Vibrio parahaemolyticus purL – phosphoribosylformylglycinamidine synthase

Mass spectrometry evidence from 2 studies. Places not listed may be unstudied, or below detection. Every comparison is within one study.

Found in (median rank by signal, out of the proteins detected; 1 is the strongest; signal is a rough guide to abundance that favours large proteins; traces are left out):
• cultured cells [#170 of 2200 (1 study)]
• biofilm [#220 of 1600 (1 study)]

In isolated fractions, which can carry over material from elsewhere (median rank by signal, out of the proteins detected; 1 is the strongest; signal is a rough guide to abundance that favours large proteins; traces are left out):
• cultured cells, culture medium [#280 of 1200 (1 study)]